Proteome of human carotid atherosclerotic plaques and adjacent arterial wall (1 to 360 of 2161)

Carotid atherosclerotic plaques and neighbouring, apparently intact segments of artery were removed from patients during carotid endarterectomy, an operation that clears plaque from the carotid artery to lower stroke risk. Whole tissue pieces were extracted and analysed together here as one pool of plaque and arterial wall. Plaques form in the inner layer of the artery, where lipoproteins, blood-derived proteins, immune cells and smooth muscle cells build up in a remodelled extracellular matrix.

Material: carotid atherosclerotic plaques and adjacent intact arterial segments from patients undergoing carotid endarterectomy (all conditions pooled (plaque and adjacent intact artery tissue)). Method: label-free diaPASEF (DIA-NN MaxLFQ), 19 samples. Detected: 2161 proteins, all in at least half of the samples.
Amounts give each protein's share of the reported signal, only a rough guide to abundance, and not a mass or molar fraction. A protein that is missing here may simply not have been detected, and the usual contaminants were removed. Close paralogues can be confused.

1. VIM [P08670]; 4.5%
2. ALB [P02768]; 3.2%
3. HBB [P68871]; 3%
4. IGHM [P01871]; 2.2%
5. HBA1 [P69905]; 2%
6. VTN [P04004]; 1.7%
7. PRELP [P51888]; 1.4%
8. APOA1 [P02647]; 1.4%
9. GAPDH [P04406]; 1.3%
10. TPM3/TPM2/TPM1/… [P06753]; 1.1%
11. APCS [P02743]; 1.1%
12. P0DOX5 – Immunoglobulin gamma-1 heavy chain; 1%
13. ACTB/ACTG1 [P60709]; 1%
14. MYL6B/MYL6 [P14649]; 1%
15. TF [P02787]; 0.89%
16. FLNA [P21333]; 0.89%
17. TAGLN [Q01995]; 0.88%
18. EFEMP1 [Q12805]; 0.82%
19. SERPINA1 [P01009]; 0.76%
20. ENO1 [P06733]; 0.76%
21. LUM [P51884]; 0.67%
22. MYL6 [P60660]; 0.65%
23. VCAN [P13611]; 0.65%
24. FGB [P02675]; 0.64%
25. ORM1 [P02763]; 0.64%
26. MFAP4 [P55083]; 0.62%
27. ACTG2 [P63267]; 0.55%
28. FN1 [P02751]; 0.52%
29. HBD [P02042]; 0.51%
30. GSN [P06396]; 0.5%
31. IGHA1 [P01876]; 0.48%
32. ANXA1 [P04083]; 0.46%
33. IGHG3 [P01860]; 0.45%
34. APOH [P02749]; 0.44%
35. VCL [P18206]; 0.43%
36. IGKC [P01834]; 0.43%
37. C4A/C4B [P0C0L4]; 0.43%
38. BGN [P21810]; 0.42%
39. LMNA [P02545]; 0.42%
40. AHSG [P02765]; 0.42%
41. TUBA4A/TUBA1C [P68366]; 0.41%
42. CTSD [P07339]; 0.41%
43. PPIA [P62937]; 0.4%
44. ANXA2 [P07355]; 0.39%
45. PGAM2/PGAM1 [P15259]; 0.39%
46. APOB [P04114]; 0.38%
47. FGG [P02679]; 0.38%
48. COL6A3 [P12111]; 0.38%
49. PKM [P14618]; 0.36%
50. MFGE8 [Q08431]; 0.36%
51. SOD3 [P08294]; 0.36%
52. ITIH2 [P19823]; 0.35%
53. ANXA5 [P08758]; 0.35%
54. TAGLN2 [P37802]; 0.35%
55. HSPG2 [P98160]; 0.34%
56. A2M [P01023]; 0.33%
57. S100A4 [P26447]; 0.33%
58. HPX [P02790]; 0.33%
59. CFH [P08603]; 0.33%
60. PFN1 [P07737]; 0.31%
61. APOE [P02649]; 0.31%
62. MIF [P14174]; 0.31%
63. CNN1 [P51911]; 0.29%
64. CLU [P10909]; 0.28%
65. FBLN5 [Q9UBX5]; 0.28%
66. HP [P00738]; 0.27%
67. TGFBI [Q15582]; 0.27%
68. EZR/MSN/RDX [P15311]; 0.25%
69. POSTN [Q15063]; 0.25%
70. TPI1 [P60174]; 0.25%
71. C3 [P01024]; 0.25%
72. ACTN1 [P12814]; 0.25%
73. TPM2 [P07951]; 0.24%
74. TUBB [P07437]; 0.24%
75. HNRNPK [P61978]; 0.23%
76. GPI [P06744]; 0.23%
77. APOA2 [P02652]; 0.22%
78. NUCB2 [P80303]; 0.22%, seen in 18 of 19
79. CALD1 [Q05682]; 0.22%
80. C1QB [P02746]; 0.22%
81. FTL [P02792]; 0.22%
82. IGHG2 [P01859]; 0.21%
83. ACTN4 [O43707]; 0.21%
84. ALDOA [P04075]; 0.2%
85. ANXA6 [P08133]; 0.2%
86. PRDX2 [P32119]; 0.2%
87. S100A11 [P31949]; 0.2%
88. SERPINF1 [P36955]; 0.2%
89. ITIH1 [P19827]; 0.2%
90. FGA [P02671]; 0.2%
91. PRDX1 [Q06830]; 0.2%
92. TPM1 [P09493]; 0.19%
93. ZYX [Q15942]; 0.19%
94. ENO3 [P13929]; 0.19%
95. SERPINA3 [P01011]; 0.19%
96. PGK1 [P00558]; 0.19%
97. C1QC [P02747]; 0.19%
98. CLTC [Q00610]; 0.18%
99. COL14A1 [Q05707]; 0.18%
100. CP [P00450]; 0.18%
101. SOD2 [P04179]; 0.17%
102. APOD [P05090]; 0.17%
103. PLTP [P55058]; 0.17%
104. CA1 [P00915]; 0.17%
105. FMOD [Q06828]; 0.17%
106. CFAP47 [Q6ZTR5]; 0.17%
107. TLN1 [Q9Y490]; 0.16%
108. OGN [P20774]; 0.16%
109. UGDH [O60701]; 0.16%
110. LDHA [P00338]; 0.16%
111. TTR [P02766]; 0.16%
112. AEBP1 [Q8IUX7]; 0.16%
113. ANXA4 [P09525]; 0.15%
114. PRDX6 [P30041]; 0.15%
115. HSPB1 [P04792]; 0.15%
116. AOC3 [Q16853]; 0.15%
117. IGHG4 [P01861]; 0.15%
118. ATP5F1B [P06576]; 0.15%
119. IGFBP7 [Q16270]; 0.15%
120. SERPINC1 [P01008]; 0.15%
121. FBLN2 [P98095]; 0.15%
122. APOA4 [P06727]; 0.15%
123. LAMP1 [P11279]; 0.15%
124. COL18A1 [P39060]; 0.15%
125. LGALS3BP [Q08380]; 0.14%
126. ADH1B [P00325]; 0.14%
127. CDH13 [P55290]; 0.14%
128. LYZ [P61626]; 0.14%
129. HSPA8 [P11142]; 0.14%
130. EHD2 [Q9NZN4]; 0.14%
131. EEF2 [P13639]; 0.14%
132. TKT [P29401]; 0.14%
133. FHL1 [Q13642]; 0.14%
134. CSRP1 [P21291]; 0.14%
135. ITIH4 [Q14624]; 0.14%
136. TPM4 [P67936]; 0.14%
137. LMCD1 [Q9NZU5]; 0.14%
138. COL6A1 [P12109]; 0.13%
139. ITGB1 [P05556]; 0.13%
140. LGALS1 [P09382]; 0.13%
141. LCP1 [P13796]; 0.13%
142. CFL1 [P23528]; 0.13%
143. GSTP1 [P09211]; 0.13%
144. CAP1 [Q01518]; 0.13%
145. HSPA5 [P11021]; 0.13%
146. AHNAK [Q09666]; 0.13%
147. MGP [P08493]; 0.13%
148. ACTBL2 [Q562R1]; 0.13%
149. F13A1 [P00488]; 0.13%
150. TINAGL1 [Q9GZM7]; 0.12%
151. GPX3 [P22352]; 0.12%
152. HRG [P04196]; 0.12%
153. DSTN [P60981]; 0.12%
154. H2AC4/H2AC20/H2AC18/… [P04908]; 0.12%
155. EEF1A1/EEF1A1P5 [P68104]; 0.12%
156. HSPA1A/HSPA1B [P0DMV8]; 0.12%
157. PSAP [P07602]; 0.12%, seen in 18 of 19
158. ITGA1 [P56199]; 0.12%
159. SH3BGRL [O75368]; 0.11%
160. CFB [P00751]; 0.11%
161. CDC42 [P60953]; 0.11%
162. HAPLN1 [P10915]; 0.11%
163. THY1 [P04216]; 0.11%
164. GSTO1 [P78417]; 0.11%
165. G6PD [P11413]; 0.11%
166. YWHAZ [P63104]; 0.11%
167. MYL9 [P24844]; 0.11%
168. CTSB [P07858]; 0.11%
169. PDIA3 [P30101]; 0.11%
170. F2 [P00734]; 0.11%
171. PLS3 [P13797]; 0.1%
172. CSRP2 [Q16527]; 0.1%
173. TYMP [P19971]; 0.1%
174. PLG [P00747]; 0.1%
175. PCBP1 [Q15365]; 0.1%
176. WDR1 [O75083]; 0.1%
177. LPP [Q93052]; 0.1%
178. AMBP [P02760]; 0.099%
179. P4HB [P07237]; 0.097%
180. TUBA1C [Q9BQE3]; 0.097%
181. PARVA [Q9NVD7]; 0.096%
182. PDLIM1 [O00151]; 0.095%
183. CALR [P27797]; 0.093%
184. LBP [P18428]; 0.092%
185. CAPG [P40121]; 0.092%
186. CANX [P27824]; 0.091%
187. HSP90B1 [P14625]; 0.09%
188. IGKV2-30 [P06310]; 0.09%
189. DPYSL3 [Q14195]; 0.089%
190. GPNMB [Q14956]; 0.088%, seen in 18 of 19
191. S100A9 [P06702]; 0.088%
192. TNC [P24821]; 0.087%
193. PDLIM7 [Q9NR12]; 0.086%, seen in 18 of 19
194. KCTD12 [Q96CX2]; 0.086%
195. SH3BGRL3 [Q9H299]; 0.085%
196. ARPC1B [O15143]; 0.085%
197. CUTA [O60888]; 0.085%
198. TGFB1I1 [O43294]; 0.083%
199. C5 [P01031]; 0.083%
200. CYB5R3 [P00387]; 0.083%
201. CTSZ [Q9UBR2]; 0.082%
202. HNRNPA2B1 [P22626]; 0.082%
203. AKR1B1 [P15121]; 0.081%
204. CFD [P00746]; 0.081%
205. HSPD1 [P10809]; 0.081%
206. S100A10 [P60903]; 0.081%
207. GANAB [Q14697]; 0.08%
208. ARPC2 [O15144]; 0.079%
209. FBLN1 [P23142]; 0.079%
210. GNAI2 [P04899]; 0.077%
211. TNXB [P22105]; 0.077%
212. AKR1A1 [P14550]; 0.077%
213. PTGIS [Q16647]; 0.077%
214. C4BPA [P04003]; 0.076%
215. DPYSL2 [Q16555]; 0.076%
216. RNH1 [P13489]; 0.076%, seen in 18 of 19
217. COL6A2 [P12110]; 0.075%
218. UBA1 [P22314]; 0.075%
219. THBS1 [P07996]; 0.075%
220. ACTR2 [P61160]; 0.075%
221. CA2 [P00918]; 0.075%
222. AZGP1 [P25311]; 0.075%
223. LTBP2 [Q14767]; 0.073%
224. VAT1 [Q99536]; 0.073%
225. ALDH1B1 [P30837]; 0.073%
226. PROS1 [P07225]; 0.072%
227. PYGB [P11216]; 0.071%
228. GDI2 [P50395]; 0.07%
229. PDLIM3 [Q53GG5]; 0.07%
230. ATP5F1A [P25705]; 0.069%
231. HTRA1 [Q92743]; 0.069%
232. VCP [P55072]; 0.069%
233. CNDP2 [Q96KP4]; 0.069%
234. GC [P02774]; 0.069%
235. B2M [P61769]; 0.068%
236. S100A8 [P05109]; 0.068%
237. GDI1 [P31150]; 0.067%
238. LPA [P08519]; 0.066%
239. HSPB6 [O14558]; 0.066%
240. ARHGAP1 [Q07960]; 0.066%
241. PCBP2 [Q15366]; 0.065%
242. CNN2 [Q99439]; 0.065%
243. EEF1A2 [Q05639]; 0.065%
244. CRYAB [P02511]; 0.064%
245. SERPING1 [P05155]; 0.064%
246. POGLUT3 [Q7Z4H8]; 0.064%
247. CNN3 [Q15417]; 0.064%
248. IGFALS [P35858]; 0.064%
249. HSPA1L [P34931]; 0.064%
250. CFP [P27918]; 0.063%
251. CLTCL1/CLTC [P53675]; 0.062%
252. TUBB4B [P68371]; 0.062%
253. MSN [P26038]; 0.062%
254. HADH [Q16836]; 0.062%
255. HSP90AA1 [P07900]; 0.062%
256. LASP1 [Q14847]; 0.061%
257. CCT3 [P49368]; 0.06%
258. THBS2 [P35442]; 0.06%
259. CLIC1 [O00299]; 0.06%
260. APOC1 [P02654]; 0.06%
261. HLA-A [P04439]; 0.06%
262. PSME1 [Q06323]; 0.059%
263. ASAH1 [Q13510]; 0.059%, seen in 18 of 19
264. ITGAV [P06756]; 0.059%
265. PON1 [P27169]; 0.059%
266. TALDO1 [P37837]; 0.058%
267. GSTT1 [P30711]; 0.058%, seen in 16 of 19
268. TXNDC5 [Q8NBS9]; 0.058%
269. LTBP1 [Q14766]; 0.058%
270. SERPINH1 [P50454]; 0.057%
271. ADIPOQ [Q15848]; 0.057%
272. LRP1 [Q07954]; 0.057%
273. AGT [P01019]; 0.057%
274. CAVIN1 [Q6NZI2]; 0.056%
275. PGLYRP2 [Q96PD5]; 0.056%
276. PFN2 [P35080]; 0.056%
277. PGM5 [Q15124]; 0.056%
278. PSME2 [Q9UL46]; 0.055%
279. USP5 [P45974]; 0.055%
280. CCT8 [P50990]; 0.055%
281. RSU1 [Q15404]; 0.055%
282. MDH2 [P40926]; 0.055%
283. SPP1 [P10451]; 0.055%
284. SEPTIN2 [Q15019]; 0.055%
285. LGALS3 [P17931]; 0.055%
286. ALDH2 [P05091]; 0.055%
287. P0DOX2 – Immunoglobulin alpha-2 heavy chain; 0.054%
288. BLVRB [P30043]; 0.054%
289. YWHAE [P62258]; 0.054%
290. CPNE1 [Q99829]; 0.054%
291. BMS1 [Q14692]; 0.054%, seen in 15 of 19
292. CAVIN3 [Q969G5]; 0.054%
293. SERPIND1 [P05546]; 0.054%
294. PEBP1 [P30086]; 0.054%
295. KPNB1 [Q14974]; 0.053%
296. COL12A1 [Q99715]; 0.053%
297. PCOLCE [Q15113]; 0.052%
298. DDX39A/DDX39B [O00148]; 0.052%
299. PRDX3 [P30048]; 0.052%
300. TUBAL3/TUBA4A/TUBA1C [A6NHL2]; 0.052%
301. FBP1 [P09467]; 0.051%
302. CAPZB [P47756]; 0.051%
303. HNRNPD [Q14103]; 0.051%
304. FHL3 [Q13643]; 0.051%, seen in 18 of 19
305. ARHGDIA [P52565]; 0.051%
306. CS [O75390]; 0.051%
307. DBI [P07108]; 0.05%
308. A1BG [P04217]; 0.05%
309. HADHA [P40939]; 0.05%
310. COL4A2 [P08572]; 0.05%
311. NME1 [P15531]; 0.05%
312. FERMT2 [Q96AC1]; 0.05%
313. TNS1 [Q9HBL0]; 0.049%
314. C1R [P00736]; 0.049%
315. RPS10 [P46783]; 0.048%
316. C1QA [P02745]; 0.048%, seen in 18 of 19
317. CSK [P41240]; 0.048%
318. ABI3BP [Q7Z7G0]; 0.047%
319. TPT1 [P13693]; 0.047%
320. ESD [P10768]; 0.047%
321. PLEC [Q15149]; 0.047%
322. SORBS1 [Q9BX66]; 0.047%
323. UBE2L3 [P68036]; 0.046%
324. ACAT1 [P24752]; 0.046%
325. RNASE4 [P34096]; 0.046%
326. PEPD [P12955]; 0.046%
327. ENO2 [P09104]; 0.046%
328. APOC3 [P02656]; 0.045%
329. ABRAXAS2 [Q15018]; 0.045%
330. HSPE1 [P61604]; 0.045%
331. COPS3 [Q9UNS2]; 0.045%, seen in 17 of 19
332. C8B [P07358]; 0.045%
333. SPTAN1 [Q13813]; 0.045%
334. ALDH1A1 [P00352]; 0.044%
335. SERPINB1 [P30740]; 0.044%
336. COL15A1 [P39059]; 0.044%
337. RAD23B [P54727]; 0.044%
338. RAB10 [P61026]; 0.044%
339. MAPRE1 [Q15691]; 0.044%
340. HSPA9 [P38646]; 0.044%
341. HSP90AB1 [P08238]; 0.044%
342. C6 [P13671]; 0.044%
343. C9 [P02748]; 0.044%
344. MCAM [P43121]; 0.044%
345. TMSB4X [P62328]; 0.044%, seen in 18 of 19
346. LDHB [P07195]; 0.043%
347. FBN1 [P35555]; 0.043%, seen in 18 of 19
348. RHOC/RHOA [P08134]; 0.043%
349. WARS1 [P23381]; 0.043%
350. CAV1 [Q03135]; 0.043%, seen in 18 of 19
351. H2BC12/H2BC12L/H2BC5/… [O60814]; 0.042%
352. KNG1 [P01042]; 0.042%
353. ANXA11 [P50995]; 0.042%
354. PSMB2 [P49721]; 0.042%
355. TPP1 [O14773]; 0.042%
356. ABHD14B [Q96IU4]; 0.042%
357. SRI [P30626]; 0.042%
358. CAPZA1 [P52907]; 0.041%
359. PRDX5 [P30044]; 0.041%
360. CD14 [P08571]; 0.041%

Vimentin leads the list, and the smooth muscle proteins transgelin, gamma-enteric smooth muscle actin, tropomyosins and filamin-A rank highly, as expected for arterial wall. Plasma proteins are prominent, including albumin, haemoglobins, immunoglobulins, fibrinogen and apolipoproteins A-I and B-100; these reflect both blood in the tissue and the lipoprotein and protein deposits typical of plaque. Extracellular matrix proteoglycans and glycoproteins such as prolargin, lumican, versican, biglycan, fibulin-3 (EFEMP1) and MFAP4 are also well represented. Each plaque and its adjacent arterial segment came from the same patient, so the pooled samples represent 14 individuals rather than independent donors.